Bacteroides thetaiotaomicron BT_2564, AhpC/TSA family protein

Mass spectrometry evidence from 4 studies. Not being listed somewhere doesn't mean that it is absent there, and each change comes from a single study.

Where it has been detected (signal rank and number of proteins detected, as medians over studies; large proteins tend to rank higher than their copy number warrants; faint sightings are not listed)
- cultured cells (Bacteroides thetaiotaomicron with Agathobacter rectalis): no. 650 of 2000 (1 study)
- cultured cells: no. 820 of 2000 (3 studies, 580 to 890)

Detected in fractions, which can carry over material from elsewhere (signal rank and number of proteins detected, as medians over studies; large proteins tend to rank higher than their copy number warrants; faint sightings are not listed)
- cultured cells, membranes: no. 170 of 3200 (1 study)

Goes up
- egg-white protein vs glucose as sole carbon source — Bacteroides thetaiotaomicron VPI-5482 cultures in minimal medium — 2.9-fold (n=3)
- mucin vs glucose as sole carbon source — Bacteroides thetaiotaomicron VPI-5482 cultures in minimal medium — 3-fold (n=3)
- soy protein vs glucose as sole carbon source — Bacteroides thetaiotaomicron VPI-5482 cultures in minimal medium — 3.1-fold (n=3)
- yeast protein vs glucose as sole carbon source — Bacteroides thetaiotaomicron VPI-5482 cultures in minimal medium — 3.6-fold (n=3)